Title: Map1b Microtubule-associated protein 1B in Mus musculus (entries 1 to 220 of 662)

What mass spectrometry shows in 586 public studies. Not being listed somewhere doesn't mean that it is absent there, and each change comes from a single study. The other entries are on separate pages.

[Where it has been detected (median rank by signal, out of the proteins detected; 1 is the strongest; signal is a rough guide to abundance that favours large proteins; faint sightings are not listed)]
* NSC-34 cells; no. 1 of 6300 (1 study)
* cortical neurons (Mus musculus with West Nile virus); no. 4 of 4800 (1 study)
* embryo head; no. 9 of 7400 (1 study)
* cultured hippocampal neurons; no. 24 of 4400 (1 study)
* ML-1 cells; no. 33 of 7000 (1 study)
* prefrontal cortex; no. 38 of 5600 (4 studies, 23 to 58)
* peripheral nerve; no. 30 of 2900 (1 study)
* ventral tegmental area; no. 33 of 3200 (1 study)
* neocortex; no. 44 of 5100 (1 study)
* mixed forebrain culture; no. 37 of 3300 (1 study)
* MH22a cells; no. 51 of 6300 (1 study)
* embryonic cerebral cortex; no. 57 of 6200 (2 studies, 28 to 86)
* cortical cultures (Mus musculus with Human alphaherpesvirus 1); no. 55 of 4100 (1 study)
* LLC cells; no. 65 of 5500 (1 study)
* cortical neurons; no. 64 of 4900 (9 studies, middle half 15 to 81)
* olfactory bulb; no. 56 of 3600 (3 studies, 50 to 58)
* neural progenitor cells; no. 47 of 2400 (3 studies, 44 to 560)
* thalamus; no. 74 of 5200 (2 studies, 16 to 130)
* forebrain; no. 74 of 4700 (2 studies, 68 to 81)
* dorsal root ganglion; no. 100 of 7900 (3 studies, 12 to 240)
* primary neurons; no. 88 of 5000 (2 studies, 47 to 130)
* pelvis; no. 99 of 6100 (1 study)
* sciatic nerve; no. 100 of 5500 (6 studies, 17 to 190)
* cortical cultures; no. 72 of 2700 (2 studies, 55 to 89)
* hippocampal neurons; no. 130 of 8000 (1 study)
* retina; no. 80 of 3000 (16 studies, middle half 36 to 250)
* neural retina; no. 120 of 6200 (2 studies, 55 to 180)
* forearm bone; no. 120 of 6400 (1 study)
* muscle satellite cells; no. 79 of 2700 (1 study)
* inhibitory forebrain neurons; no. 96 of 3800 (1 study)
* brain; no. 100 of 4400 (46 studies, middle half 42 to 290)
* striatum; no. 110 of 4700 (11 studies, middle half 94 to 180)
* E0771 cells; no. 130 of 6000 (1 study)
* hippocampus; no. 110 of 4100 (49 studies, middle half 60 to 240)
* cerebral cortex; no. 110 of 4400 (16 studies, middle half 44 to 210)
* medial prefrontal cortex; no. 85 of 2400 (1 study)
* cortico-hippocampal neurons; no. 110 of 3800 (1 study)
* KP-1 cells; no. 110 of 3600 (1 study)
* hippocampal slice culture; no. 80 of 1800 (1 study)
* cortex; no. 100 of 2500 (5 studies, 31 to 950)
* dentate gyrus; no. 140 of 4700 (1 study)
* KPK cells; no. 130 of 3700 (1 study)
* midbrain; no. 150 of 5100 (1 study)
* femur; no. 180 of 6200 (1 study)
* corpus callosum; no. 170 of 5100 (2 studies, 140 to 210)
* cortical projection neurons; no. 96 of 1400 (1 study)
* frontal cortex; no. 170 of 4200 (3 studies, 130 to 740)
* Neuro-2a cells; no. 190 of 5200 (4 studies, 40 to 270)
* spinal cord; no. 150 of 3300 (6 studies, 41 to 170)
* motor cortex; no. 120 of 2100 (1 study)
* spinal cord neural stem cells; no. 200 of 5400 (1 study)
* cortical astrocytes; no. 180 of 3900 (2 studies, 130 to 230)
* ventral mesencephalon; no. 110 of 1500 (1 study)
* tail tendon; no. 140 of 2300 (1 study)
* brainstem; no. 220 of 5000 (2 studies, 140 to 290)
* skin fibroblasts; no. 230 of 5400 (1 study)
* medial forebrain bundle; no. 130 of 1500 (1 study)
* nucleus accumbens; no. 150 of 1700 (4 studies, 71 to 200)
* suprachiasmatic nucleus; no. 140 of 1500 (1 study)
* cone photoreceptors; no. 130 of 1100 (1 study)
* B16-F10 cells; no. 330 of 7400 (1 study)
* hypothalamus; no. 240 of 3600 (8 studies, middle half 140 to 380)
* dentate gyrus granule cell layer; no. 250 of 3700 (1 study)
* lung fibroblasts; no. 350 of 7100 (1 study)
* caudate putamen; no. 160 of 1500 (1 study)
* cerebellum; no. 250 of 3500 (12 studies, middle half 190 to 420)
* diaphragm; no. 350 of 6100 (1 study)
* somatosensory cortex; no. 71 of 250 (1 study)
* head; no. 350 of 5800 (1 study)
* hippocampal CA pyramidal cell layer; no. 290 of 3800 (1 study)
* Purkinje cells; no. 250 of 2600 (1 study)
* neuroblastoma tumor; no. 460 of 8200 (2 studies, 450 to 460)
* forebrain excitatory neurons; no. 340 of 4700 (1 study)
* tenocytes; no. 440 of 6200 (1 study)
* ovary; no. 500 of 6900 (2 studies, 280 to 720)
* thoracic aorta; no. 400 of 4400 (2 studies, 200 to 600)
* pericytes; no. 430 of 5000 (1 study)
* TtT/GF cells; no. 280 of 2000 (1 study)
* circle of Willis; no. 400 of 4000 (1 study)
* B16 cells; no. 520 of 5600 (1 study)
* cancer-associated fibroblasts; no. 510 of 5500 (1 study)
* Renca cells; no. 210 of 920 (1 study)
* aortic root; no. 350 of 2400 (1 study)
* hippocampal graft (Homo sapiens with Mus musculus); no. 630 of 7600 (1 study)
* primary myoblasts; no. 510 of 5000 (2 studies, 450 to 570)
* pancreatic islets; no. 540 of 5500 (7 studies, 130 to 900)
* NCU10K cells; no. 450 of 3600 (1 study)
* lens; no. 440 of 3100 (2 studies, 380 to 510)
* aortic arch; no. 360 of 1900 (2 studies, 50 to 660)
* neural stem cells; no. 680 of 6000 (2 studies, 160 to 1200)
* alveolar type 2 cells; no. 550 of 3700 (1 study)
* fibroblasts; no. 730 of 6400 (2 studies, 260 to 1200)
* muscle stem cells; no. 720 of 5900 (2 studies, 610 to 830)
* MPC3 cells; no. 480 of 2500 (1 study)
* cardiac outflow tract; no. 750 of 6200 (1 study)
* rod photoreceptors; no. 320 of 1100 (1 study)
* bEnd.3 cells; no. 720 of 5300 (2 studies, 420 to 1000)
* somites; no. 880 of 7500 (1 study)
* retinal progenitor cells; no. 710 of 4700 (1 study)
* aorta; no. 550 of 2800 (6 studies, 230 to 670)
* NIH-3T3 cells; no. 730 of 4300 (9 studies, middle half 520 to 800)
* posterior presomitic mesoderm; no. 970 of 7400 (1 study)
* LM3 cells; no. 890 of 5800 (1 study)
* Pfa1 cells; no. 750 of 4100 (1 study)
* C2C12 myotubes; no. 730 of 3700 (4 studies, 510 to 880)
* cardiac endothelial cells; no. 570 of 2100 (1 study)
* intestinal smooth muscle; no. 390 of 960 (1 study)
* brain interstitial fluid; no. 290 of 510 (1 study)
* C2C12 myoblasts; no. 540 of 1700 (1 study)
* anterior presomitic mesoderm; no. 1100 of 7500 (1 study)
* MIN6 cells; no. 990 of 5600 (2 studies, 550 to 1400)
* testis; no. 990 of 5500 (8 studies, middle half 770 to 1200)
* granulosa cells; no. 760 of 3200 (1 study)
* iKras PDAC cells; no. 970 of 5100 (1 study)
* CD8+ T cells; no. 1200 of 7700 (4 studies, 1100 to 2300)
* CLU177 cells; no. 880 of 4100 (1 study)
* C2C12 cells; no. 1100 of 6100 (2 studies, 950 to 1200)
* full-grown oocytes; no. 780 of 3200 (2 studies, 570 to 990)
* lung adenocarcinoma cells; no. 1000 of 5500 (1 study)
* tendon; no. 800 of 3000 (2 studies, 360 to 1200)
* astrocytes; no. 1200 of 6800 (2 studies, 570 to 1900)
* small mesenteric artery; no. 490 of 1100 (1 study)
* cochlea; no. 540 of 1300 (1 study)
* gastruloids; no. 1100 of 5000 (1 study)
* middle cerebral artery; no. 500 of 1100 (1 study)
* 1-cell embryo; no. 800 of 2500 (1 study)
* nucleus pulposus; no. 1100 of 4300 (1 study)
* podocytes; no. 1200 of 5500 (2 studies, 1100 to 1300)
* superior mesenteric artery; no. 820 of 2400 (1 study)
* MEF cells; no. 1200 of 5100 (1 study)
* CT26 cells; no. 770 of 2100 (1 study)
* embryonic fibroblasts; no. 1200 of 4800 (26 studies, middle half 740 to 1700)
* GT1-7 cells; no. 1100 of 3700 (1 study)
* quadriceps muscle; no. 1000 of 3100 (1 study)
* ascites; no. 710 of 1500 (2 studies, 150 to 1300)
* heart left ventricle; no. 1300 of 4600 (4 studies, 760 to 2900)
* embryo; no. 1500 of 5400 (2 studies, 1200 to 1700)
* Pfa1 embryonic fibroblasts; no. 870 of 1900 (1 study)
* cerebrospinal fluid; no. 720 of 1300 (2 studies, 270 to 1200)
* liver sinusoidal endothelial cells; no. 1600 of 6500 (1 study)
* muscle; no. 1200 of 3500 (1 study)
* pancreatic cancer cells; no. 1700 of 7100 (1 study)
* glomeruli; no. 2100 of 9700 (1 study)
* right atrium; no. 1600 of 5500 (2 studies, 1500 to 1700)
* 2-cell embryo; no. 1000 of 2200 (1 study)
* RIL-175 cells; no. 950 of 1900 (1 study)
* CGR8 cells; no. 1700 of 6000 (1 study)
* blood plasma; no. 1100 of 2400 (1 study)
* lung tumor; no. 1600 of 5000 (2 studies, 120 to 3000)
* spermatocytes; no. 1900 of 7000 (1 study)
* embryonic stem cells; no. 1600 of 5000 (25 studies, middle half 1100 to 2100)
* brain endothelial cells; no. 1600 of 4900 (4 studies, 740 to 1900)
* pluripotent stem cells; no. 1900 of 7000 (1 study)
* flexor digitorum brevis muscle; no. 930 of 1700 (1 study)
* spinal cord stem cell cultures; no. 1600 of 4900 (1 study)
* Y1 cells; no. 1400 of 3400 (1 study)
* skin; no. 1200 of 2700 (3 studies, 960 to 3500)
* colon epithelial cells; no. 1900 of 6200 (2 studies, 270 to 3500)
* mammary tumor cells; no. 1300 of 2700 (1 study)
* forepaw; no. 1500 of 3500 (1 study)
* cecal submucosal edema; no. 1200 of 2100 (1 study)
* lymph node fibroblastic reticular cells; no. 1400 of 2800 (1 study)
* renal proximal tubule cells; no. 1200 of 2000 (1 study)
* muscle-tendon junction; no. 1600 of 3400 (1 study)
* subcutaneous adipose tissue; no. 2200 of 6200 (2 studies, 1900 to 2500)
* colon; no. 2200 of 6100 (6 studies, 2000 to 3500)
* visceral adipose tissue; no. 2200 of 6300 (2 studies, 1800 to 2700)
* mini-oocytes; no. 2200 of 6000 (1 study)
* epididymal white adipose tissue; no. 2000 of 4800 (3 studies, 730 to 3500)
* left atrium; no. 2100 of 5300 (2 studies, 1900 to 2200)
* mIMCD-3 cells; no. 2100 of 5100 (2 studies, 580 to 3500)
* lung; no. 2300 of 6300 (15 studies, middle half 1600 to 2800)
* heart; no. 2000 of 4800 (12 studies, middle half 1400 to 2600)
* spermatogonia; no. 2500 of 7300 (1 study)
* calvarial osteoblasts; no. 2100 of 4800 (1 study)
* MII oocytes; no. 2100 of 5200 (3 studies, 1100 to 3000)
* skeletal muscle; no. 1900 of 3800 (7 studies, 740 to 2900)
* cecum; no. 2000 of 4200 (1 study)
* cortical GFP-negative cells; no. 1900 of 3900 (2 studies, 1400 to 2500)
* cortical thymic epithelial cells; no. 1700 of 2900 (1 study)
* cerebral microvessels; no. 1500 of 2300 (1 study)
* subcutaneous white adipose tissue; no. 2400 of 6100 (3 studies, 2300 to 2900)
* back skin; no. 1900 of 3600 (1 study)
* AML12 cells; no. 2000 of 4100 (3 studies, 1600 to 2500)
* brown adipose tissue; no. 2300 of 5300 (6 studies, 1700 to 4000)
* lung tumor-derived cells; no. 1400 of 2000 (1 study)
* late 2-cell embryo; no. 2300 of 5200 (2 studies, 1700 to 3000)
* oocytes; no. 2000 of 3600 (3 studies, 1200 to 2400)
* small cell lung cancer cells; no. 2500 of 5700 (1 study)
* reprogrammed hepatocytes; no. 2000 of 3800 (1 study)
* paw skin; no. 2800 of 6900 (2 studies, 2300 to 3200)
* kidney medullary cells; no. 2200 of 4200 (1 study)
* pancreatic epithelial cells; no. 2500 of 5400 (1 study)
* intestine; no. 3000 of 7800 (2 studies, 1800 to 4100)
* lens fiber cells; no. 1600 of 2400 (1 study)
* round spermatids; no. 2500 of 5200 (1 study)
* large intestine; no. 3000 of 7300 (1 study)
* late 1-cell embryo; no. 2500 of 5200 (2 studies, 2000 to 3100)
* soleus muscle; no. 2500 of 4800 (3 studies, 2400 to 3400)
* jejunum; no. 2900 of 6700 (2 studies, 1400 to 4400)
* stomach; no. 3100 of 7700 (3 studies, 1600 to 3200)
* 4-cell embryo; no. 2200 of 3600 (2 studies, 1200 to 3200)
* microglia; no. 2800 of 6100 (6 studies, 1400 to 4800)
* cardiomyocytes; no. 2800 of 5800 (2 studies, 2700 to 2900)
* right ventricle; no. 2600 of 4900 (2 studies, 2500 to 2600)
* liver endothelial cells; no. 2400 of 4100 (1 study)
* left ventricle; no. 2600 of 4800 (2 studies, 2400 to 2800)
* mammary xenograft tumor (Homo sapiens with Mus musculus); no. 3500 of 8100 (1 study)
* kidney glomerulus; no. 3800 of 8800 (1 study)
* gonadal adipose tissue; no. 3400 of 6400 (1 study)
* pancreatic cancer organoids; no. 3100 of 5100 (1 study)
* kidney; no. 3600 of 6800 (3 studies, 3100 to 4200)
* thymus; no. 4000 of 8000 (1 study)
* cultured microglia; no. 3800 of 7000 (1 study)
* pancreas; no. 4000 of 7400 (2 studies, 3700 to 4200)
* adipose tissue; no. 3700 of 6500 (1 study)
* glomerulus; no. 4000 of 7400 (2 studies, 3600 to 4400)
* small intestine; no. 3700 of 6000 (2 studies, 3200 to 4300)
* proximal colon; no. 3800 of 5900 (1 study)
* distal colon; no. 4000 of 6000 (1 study)